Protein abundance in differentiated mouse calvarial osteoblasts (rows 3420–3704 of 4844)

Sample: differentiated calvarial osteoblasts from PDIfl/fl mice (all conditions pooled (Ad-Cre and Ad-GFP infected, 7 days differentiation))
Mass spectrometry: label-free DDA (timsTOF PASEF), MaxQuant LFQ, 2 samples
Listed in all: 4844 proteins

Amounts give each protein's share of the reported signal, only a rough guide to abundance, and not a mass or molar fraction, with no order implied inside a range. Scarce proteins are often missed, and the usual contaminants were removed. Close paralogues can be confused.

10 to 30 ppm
ATP-binding cassette sub-family B member 10, mitochondrial (Abcb10) [Q9JI39]
ATP-dependent translocase ABCB1 (Abcb1b) [P06795]
Palmitoyl-protein thioesterase ABHD10, mitochondrial (Abhd10) [Q6PE15]
Protein Abitram (Abitram) [Q80ZQ9]
Active breakpoint cluster region-related protein (Abr) [Q5SSL4]
Peroxisomal acyl-coenzyme A oxidase 1 (Acox1) [Q9R0H0]
Acetyl-coenzyme A synthetase, cytoplasmic (Acss2) [Q9QXG4]
Adhesion G protein-coupled receptor L2 (Adgrl2) [Q8JZZ7]
Adenylate kinase isoenzyme 5 (Ak5) [Q920P5]
Succinate-semialdehyde dehydrogenase, mitochondrial (Aldh5a1) [Q8BWF0]
Alpha-ketoglutarate-dependent dioxygenase alkB homolog 3 (Alkbh3) [Q8K1E6]
Angiomotin-like protein 2 (Amotl2) [Q8K371]
Ankyrin repeat and LEM domain-containing protein 2 (Ankle2) [Q6P1H6]
Cotranscriptional regulator ARB2A (Arb2a) [Q3TNH5]
Rho GTPase-activating protein 23 (Arhgap23) [Q69ZH9]
Rho guanine nucleotide exchange factor 17 (Arhgef17) [Q80U35]
Rho guanine nucleotide exchange factor 6 (Arhgef6) [Q8K4I3]
V-type proton ATPase subunit S1 (Atp6ap1) [Q9R1Q9]
V-type proton ATPase 116 kDa subunit a 2 (Atp6v0a2) [P15920]
Methylglutaconyl-CoA hydratase, mitochondrial (Auh) [Q9JLZ3]
Beta-1,4-glucuronyltransferase 1 (B4gat1) [Q8BWP8]
BRCA2 and CDKN1A-interacting protein (Bccip) [Q9CWI3]
Serine/threonine-protein kinase B-raf (Braf) [P28028]
Calcium-binding protein 39-like (Cab39l) [Q9DB16]
Caspase-12 (Casp12) [O08736]
3-oxoacyl-[acyl-carrier-protein] reductase (Cbr4) [Q91VT4]
Coiled-coil domain-containing protein 127 (Ccdc127) [Q3TC33]
Coiled-coil domain-containing protein 50 (Ccdc50) [Q810U5]
CD302 antigen (Cd302) [Q9DCG2]
Cdc42 effector protein 4 (Cdc42ep4) [Q9JM96]
Cdc42 effector protein 5 (Cdc42ep5) [Q9Z0X0]
Cyclin-dependent kinase 9 (Cdk9) [Q99J95]
Centrosomal protein of 170 kDa (Cep170) [Q6A065]
Centrin-2 (Cetn2) [Q9R1K9]
Chondroitin sulfate synthase 2 (Chpf) [Q6IQX7]
Carbohydrate sulfotransferase 12 (Chst12) [Q99LL3]
Probable cytosolic iron-sulfur protein assembly protein CIAO1 (Ciao1) [Q99KN2]
Protein capicua homolog (Cic) [Q924A2]
Methylosome subunit pICln (Clns1a) [Q61189]
CCR4-NOT transcription complex subunit 10 (Cnot10) [Q8BH15]
CCR4-NOT transcription complex subunit 7 (Cnot7) [Q60809]
Collectin-12 (Colec12) [Q8K4Q8]
COMM domain-containing protein 1 (Commd1) [Q8K4M5]
Atypical kinase COQ8B, mitochondrial (Coq8b) [Q566J8]
Cystathionine gamma-lyase (Cth) [Q8VCN5]
Pre-mRNA-splicing factor CWC22 homolog (Cwc22) [Q8C5N3]
Cysteine and histidine-rich protein 1 (Cyhr1) [Q9QXA1]
Uncharacterized protein C6orf47 homolog (D17h6s53e) [Q9Z1R4]
Lariat debranching enzyme (Dbr1) [Q923B1]
mRNA-decapping enzyme 1A (Dcp1a) [Q91YD3]
Deubiquitinase DESI2 (Desi2) [Q9D291]
Delta(24)-sterol reductase (Dhcr24) [Q8VCH6]
Putative ATP-dependent RNA helicase DHX57 (Dhx57) [Q6P5D3]
Protein diaphanous homolog 1 (Diaph1) [O08808]
Exosome complex exonuclease RRP44 (Dis3) [Q9CSH3]
Disks large-associated protein 4 (Dlgap4) [B1AZP2]
ATP synthase subunit s, mitochondrial (Dmac2l) [Q9CRA7]
DnaJ homolog subfamily C member 11 (Dnajc11) [Q5U458]
Docking protein 1 (Dok1) [P97465]
Dystonin (Dst) [Q91ZU6]
Segment polarity protein dishevelled homolog DVL-3 (Dvl3) [Q61062]
Endothelin-converting enzyme 1 (Ece1) [Q4PZA2]
Elongator complex protein 2 (Elp2) [Q91WG4]
Nuclease EXOG, mitochondrial (Exog) [Q8C163]
Exosome complex component CSL4 (Exosc1) [Q9DAA6]
Exosome complex component RRP4 (Exosc2) [Q8VBV3]
Exosome complex component RRP45 (Exosc9) [Q9JHI7]
Constitutive coactivator of PPAR-gamma-like protein 2 (Fam120c) [Q8C3F2]
Protein FAM50A (Fam50a) [Q9WV03]
Protocadherin Fat 4 (Fat4) [Q2PZL6]
Fibulin-2 (Fbln2) [P37889]
F-BAR domain only protein 2 (Fcho2) [Q3UQN2]
L-fucose kinase (Fcsk) [Q7TMC8]
FHF complex subunit HOOK interacting protein 2A (Fhip2a) [Q8CDM8]
Formin-like protein 3 (Fmnl3) [Q6ZPF4]
Frataxin, mitochondrial (Fxn) [O35943]
Tyrosine-protein kinase Fyn (Fyn) [P39688]
UAP56-interacting factor (Fyttd1) [Q91Z49]
Glucose-6-phosphatase 3 (G6pc3) [Q6NSQ9]
N-acetylgalactosamine-6-sulfatase (Galns) [Q571E4]
Transcriptional repressor p66-beta (Gatad2b) [Q8VHR5]
1,4-alpha-glucan-branching enzyme (Gbe1) [Q9D6Y9]
Glycerophosphodiester phosphodiesterase 1 (Gde1) [Q9JL56]
ADP-ribosylation factor-binding protein GGA2 (Gga2) [Q6P5E6]
Geranylgeranyl pyrophosphate synthase (Ggps1) [Q9WTN0]
ARF GTPase-activating protein GIT1 (Git1) [Q68FF6]
Beta-galactosidase-1-like protein (Glb1l) [Q8VC60]
Guanine nucleotide-binding protein subunit beta-4 (Gnb4) [P29387]
Protein GPR107 (Gpr107) [Q8BUV8]
GRAM domain-containing protein 4 (Gramd4) [Q8CB44]
Beta-adrenergic receptor kinase 1 (Grk2) [Q99MK8]
Glutathione S-transferase Mu 4 (Gstm4) [Q8R5I6]
Glutathione S-transferase theta-2 (Gstt2) [Q61133]
Guanylate kinase (Guk1) [Q64520]
Hydroxyacylglutathione hydrolase, mitochondrial (Hagh) [Q99KB8]
HAUS augmin-like complex subunit 7 (Haus7) [Q8BKT8]
Protein deacetylase HDAC6 (Hdac6) [Q9Z2V5]
Haloacid dehalogenase-like hydrolase domain-containing protein 3 (Hdhd3) [Q9CYW4]
Heparan-sulfate 6-O-sulfotransferase 2 (Hs6st2) [Q80UW0]
(3R)-3-hydroxyacyl-CoA dehydrogenase (Hsd17b8) [P50171]
Huntingtin (Htt) [P42859]
Protein-S-isoprenylcysteine O-methyltransferase (Icmt) [Q9EQK7]
Iduronate 2-sulfatase (Ids) [Q08890]
Antiviral innate immune response effector IFIT1 (Ifit1) [Q64282]
Intraflagellar transport protein 122 homolog (Ift122) [Q6NWV3]
Protein Red (Ik) [Q9Z1M8]
Importin-8 (Ipo8) [Q7TMY7]
Iron-sulfur cluster assembly 1 homolog, mitochondrial (Isca1) [Q9D924]
Pre-mRNA-splicing factor ISY1 homolog (Isy1) [Q69ZQ2]
T-cell immunomodulatory protein (Itfg1) [Q99KW9]
E3 ubiquitin-protein ligase KCMF1 (Kcmf1) [Q80UY2]
BTB/POZ domain-containing adapter for CUL3-mediated RhoA degradation protein 3 (Kctd10) [Q922M3]
Lysine-specific histone demethylase 1A (Kdm1a) [Q6ZQ88]
Kinesin-like protein KIF1B (Kif1b) [Q60575]
Kinesin-like protein KIF1C (Kif1c) [O35071]
Kinesin-associated protein 3 (Kifap3) [P70188]
Kynurenine--oxoglutarate transaminase 3 (Kyat3) [Q71RI9]
La-related protein 4B (Larp4b) [Q6A0A2]
Low density lipoprotein receptor adapter protein 1 (Ldlrap1) [Q8C142]
Lysyl oxidase homolog 2 (Loxl2) [P58022]
U6 snRNA-associated Sm-like protein LSm6 (Lsm6) [P62313]
Mitotic spindle assembly checkpoint protein MAD1 (Mad1l1) [Q9WTX8]
E3 ubiquitin-protein transferase MAEA (Maea) [Q4VC33]
Melanoma-associated antigen D1 (Maged1) [Q9QYH6]
Microtubule-associated serine/threonine-protein kinase 4 (Mast4) [Q811L6]
Mediator of RNA polymerase II transcription subunit 17 (Med17) [Q8VCD5]
Mitofusin-1 (Mfn1) [Q811U4]
[F-actin]-monooxygenase MICAL2 (Mical2) [Q8BML1]
Ubiquitin carboxyl-terminal hydrolase MINDY-3 (Mindy3) [Q9CV28]
Malonyl-CoA decarboxylase, mitochondrial (Mlycd) [Q99J39]
Matrix metalloproteinase-23 (Mmp23) [O88676]
Mortality factor 4-like protein 1 (Morf4l1) [P60762]
Large ribosomal subunit protein bL27m (Mrpl27) [Q99N92]
Large ribosomal subunit protein mL38 (Mrpl38) [Q8K2M0]
Large ribosomal subunit protein mL39 (Mrpl39) [Q9JKF7]
Large ribosomal subunit protein uL4m (Mrpl4) [Q9DCU6]
Large ribosomal subunit protein mL45 (Mrpl45) [Q9D0Q7]
Small ribosomal subunit protein uS15m (Mrps15) [Q9DC71]
Small ribosomal subunit protein bS16m (Mrps16) [Q9CPX7]
Small ribosomal subunit protein uS17m (Mrps17) [Q9CQE3]
Small ribosomal subunit protein mS25 (Mrps25) [Q9D125]
Small ribosomal subunit protein bS1m (Mrps28) [Q9CY16]
Mitochondrial peptide methionine sulfoxide reductase (Msra) [Q9D6Y7]
N-acylneuraminate-9-phosphatase (Nanp) [Q9CPT3]
RNA cytidine acetyltransferase (Nat10) [Q8K224]
Protein arginine methyltransferase NDUFAF7, mitochondrial (Ndufaf7) [Q9CWG8]
Sialidase-1 (Neu1) [O35657]
Neurofibromin (Nf1) [Q04690]
Nuclear factor NF-kappa-B p100 subunit (Nfkb2) [Q9WTK5]
60S ribosomal export protein NMD3 (Nmd3) [Q99L48]
Glycylpeptide N-tetradecanoyltransferase 2 (Nmt2) [O70311]
NAD-capped RNA hydrolase NUDT12 (Nudt12) [Q9DCN1]
Nucleoporin NUP188 (Nup188) [Q6ZQH8]
Optineurin (Optn) [Q8K3K8]
Oxysterol-binding protein-related protein 1 (Osbpl1a) [Q91XL9]
Oxysterol-binding protein-related protein 2 (Osbpl2) [Q8BX94]
Oxysterol-binding protein-related protein 5 (Osbpl5) [Q9ER64]
OTU domain-containing protein 4 (Otud4) [B2RRE7]
Overexpressed in colon carcinoma 1 protein homolog (P0C913)
Poly(rC)-binding protein 3 (Pcbp3) [P57722]
Programmed cell death protein 2 (Pdcd2) [P46718]
2',5'-phosphodiesterase 12 (Pde12) [Q3TIU4]
Myomegalin (Pde4dip) [Q80YT7]
Phosphatidylinositol 4-kinase type 2-alpha (Pi4k2a) [Q2TBE6]
PTB-containing, cubilin and LRP1-interacting protein (Pid1) [Q3UBG2]
GPI ethanolamine phosphate transferase 1 (Pign) [Q9R1S3]
Phospholipid phosphatase 1 (Plpp1) [Q61469]
Phosphomannomutase 1 (Pmm1) [O35621]
Probable thioesterase PNKD (Pnkd) [Q69ZP3]
RNA-binding protein PNO1 (Pno1) [Q9CPS7]
Polyribonucleotide nucleotidyltransferase 1, mitochondrial (Pnpt1) [Q8K1R3]
Polymerase delta-interacting protein 3 (Poldip3) [Q8BG81]
DNA-directed RNA polymerases I and III subunit RPAC1 (Polr1c) [P52432]
Liprin-alpha-3 (Ppfia3) [P60469]
Serine/threonine-protein phosphatase 2A 55 kDa regulatory subunit B delta isoform (Ppp2r2d) [Q925E7]
Serine/threonine-protein phosphatase 2A 56 kDa regulatory subunit beta isoform (Ppp2r5b) [Q6PD28]
5'-AMP-activated protein kinase subunit beta-2 (Prkab2) [Q6PAM0]
Protein PRRC2B (Prrc2b) [Q7TPM1]
Proteasome activator complex subunit 4 (Psme4) [Q5SSW2]
Prothymosin alpha (Ptma) [P26350]
Tyrosine-protein phosphatase non-receptor type 14 (Ptpn14) [Q62130]
Receptor-type tyrosine-protein phosphatase S (Ptprs) [B0V2N1]
Pumilio homolog 2 (Pum2) [Q80U58]
tRNA pseudouridine synthase-like 1 (Pusl1) [A2ADA5]
UPF0598 protein C8orf82 homolog (Q8VE95)
Glutaminyl-peptide cyclotransferase-like protein (Qpctl) [Q8BH73]
R3H and coiled-coil domain-containing protein 1 (R3hcc1) [Q8BSI6]
Ras-related protein Rab-32 (Rab32) [Q9CZE3]
Ras-related protein Rab-4A (Rab4a) [P56371]
Double-strand-break repair protein rad21 homolog (Rad21) [Q61550]
Retinoic acid early-inducible protein 1-epsilon (Raet1e) [Q9CZQ6]
RING finger and CHY zinc finger domain-containing protein 1 (Rchy1) [Q9CR50]
Reversion-inducing cysteine-rich protein with Kazal motifs (Reck) [Q9Z0J1]
Ras and Rab interactor 1 (Rin1) [Q921Q7]
E3 ubiquitin-protein ligase RING2 (Rnf2) [Q9CQJ4]
RING finger protein 214 (Rnf214) [Q8BFU3]
RNA polymerase II-associated protein 1 (Rpap1) [Q80TE0]
RNA polymerase II-associated protein 3 (Rpap3) [Q9D706]
Ribonuclease P protein subunit p38 (Rpp38) [Q80UU2]
Ribosomal protein S6 kinase alpha-4 (Rps6ka4) [Q9Z2B9]
Regulatory-associated protein of mTOR (Rptor) [Q8K4Q0]
U3 small nucleolar RNA-interacting protein 2 (Rrp9) [Q91WM3]
RUN and FYVE domain-containing protein 2 (Rufy2) [Q8R4C2]
RUS family member 1 (Rusf1) [Q91W34]
Protein SAAL1 (Saal1) [Q9D2C2]
Selenoprotein S (Selenos) [Q9BCZ4]
Thioredoxin reductase-like selenoprotein T (Selenot) [P62342]
Sentrin-specific protease 3 (Senp3) [Q9EP97]
Serine incorporator 3 (Serinc3) [Q9QZI9]
Plasminogen activator inhibitor 1 (Serpine1) [P22777]
Sestrin-2 (Sesn2) [P58043]
Swi5-dependent recombination DNA repair protein 1 homolog (Sfr1) [Q8BP27]
Sphingosine-1-phosphate phosphatase 1 (Sgpp1) [Q9JI99]
SH3 and PX domain-containing protein 2A (Sh3pxd2a) [O89032]
Leucine-rich repeat protein SHOC-2 (Shoc2) [O88520]
Suppressor of IKBKE 1 (Sike1) [Q9CPR7]
Solute carrier family 12 member 7 (Slc12a7) [Q9WVL3]
SWI/SNF complex subunit SMARCC1 (Smarcc1) [P97496]
Survival of motor neuron-related-splicing factor 30 (Smndc1) [Q8BGT7]
Sphingomyelin phosphodiesterase 2 (Smpd2) [O70572]
Cyclic GMP-AMP phosphodiesterase SMPDL3A (Smpdl3a) [P70158]
Spermatogenesis-associated serine-rich protein 2 (Spats2) [Q8K1N4]
Spindlin-1 (Spin1) [Q61142]
Sulfiredoxin-1 (Srxn1) [Q9D975]
StAR-related lipid transfer protein 3 (Stard3) [Q61542]
Serine/threonine-protein kinase 26 (Stk26) [Q99JT2]
Syntaxin-2 (Stx2) [Q00262]
Syntaxin-6 (Stx6) [Q9JKK1]
Transcription elongation factor SPT6 (Supt6h) [Q62383]
DNA repair protein SWI5 homolog (Swi5) [Q8K3D3]
Tyrosine-protein kinase SYK (Syk) [P48025]
Nesprin-3 (Syne3) [Q4FZC9]
TGF-beta-activated kinase 1 and MAP3K7-binding protein 1 (Tab1) [Q8CF89]
Phosphatidate cytidylyltransferase, mitochondrial (Tamm41) [Q3TUH1]
TBC1 domain family member 10B (Tbc1d10b) [Q8BHL3]
TBC1 domain family member 5 (Tbc1d5) [Q80XQ2]
FAST kinase domain-containing protein 4 (Tbrg4) [Q91YM4]
Tudor domain-containing protein 7 (Tdrd7) [Q8K1H1]
Transcriptional enhancer factor TEF-1 (Tead1) [P30051]
Transcription factor A, mitochondrial (Tfam) [P40630]
THO complex subunit 5 homolog (Thoc5) [Q8BKT7]
THO complex subunit 6 homolog (Thoc6) [Q5U4D9]
Thiamine-triphosphatase (Thtpa) [Q8JZL3]
Mitochondrial import inner membrane translocase subunit Tim8 B (Timm8b) [P62077]
Transmembrane protein 126A (Tmem126a) [Q9D8Y1]
Transmembrane protein 245 (Tmem245) [B1AZA5]
TATA element modulatory factor (Tmf1) [B9EKI3]
Tumor necrosis factor receptor superfamily member 10B (Tnfrsf10b) [Q9QZM4]
Tumor necrosis factor receptor superfamily member 23 (Tnfrsf23) [Q9ER63]
Torsin-1B (Tor1b) [Q9ER41]
Torsin-3A (Tor3a) [Q9ER38]
Tubulin polymerization-promoting protein family member 3 (Tppp3) [Q9CRB6]
EKC/KEOPS complex subunit Tprkb (Tprkb) [Q8QZZ7]
Protein-tyrosine sulfotransferase 2 (Tpst2) [O88856]
Trafficking protein particle complex subunit 11 (Trappc11) [B2RXC1]
Trafficking protein particle complex subunit 12 (Trappc12) [Q8K2L8]
Trafficking protein particle complex subunit 6B (Trappc6b) [Q9D289]
Triple functional domain protein (Trio) [Q0KL02]
Activating signal cointegrator 1 (Trip4) [Q9QXN3]
Pre-rRNA-processing protein TSR1 homolog (Tsr1) [Q5SWD9]
Tetratricopeptide repeat protein 38 (Ttc38) [A3KMP2]
Tetratricopeptide repeat protein 39B (Ttc39b) [Q8BYY4]
Ubiquitin-like protein 5 (Ubl5) [Q9EPV8]
Ubiquilin-4 (Ubqln4) [Q99NB8]
E3 ubiquitin-protein ligase UBR5 (Ubr5) [Q80TP3]
Ubiquitin-conjugating enzyme E2 variant 3 (Uevld) [Q3U1V6]
UDP-glucuronosyltransferase 1A7 (Ugt1a7/Ugt1a9) [Q6ZQM8]
Ubiquitin carboxyl-terminal hydrolase 10 (Usp10) [P52479]
UDP-glucuronic acid decarboxylase 1 (Uxs1) [Q91XL3]
Protein VAC14 homolog (Vac14) [Q80WQ2]
Valine--tRNA ligase, mitochondrial (Vars2) [Q3U2A8]
Vacuolar protein sorting-associated protein 33A (Vps33a) [Q9D2N9]
Vacuolar protein sorting-associated protein 33B (Vps33b) [P59016]
Vacuolar protein sorting-associated protein 52 homolog (Vps52) [Q8C754]
Vacuolar protein sorting-associated protein 53 homolog (Vps53) [Q8CCB4]
Serine/threonine-protein kinase VRK2 (Vrk2) [Q8BN21]
von Willebrand factor A domain-containing protein 8 (Vwa8) [Q8CC88]
WD repeat-containing protein 37 (Wdr37) [Q8CBE3]
WD repeat-containing protein 41 (Wdr41) [Q3UDP0]
WD repeat domain phosphoinositide-interacting protein 4 (Wdr45) [Q91VM3]
WD repeat-containing protein 48 (Wdr48) [Q8BH57]
WD repeat-containing protein 91 (Wdr91) [Q7TMQ7]
Zinc finger CCHC domain-containing protein 24 (Zcchc24) [B2RVL6]
AN1-type zinc finger protein 6 (Zfand6) [Q9DCH6]
Cytoplasmic 60S subunit biogenesis factor ZNF622 (Znf622) [Q91VY9]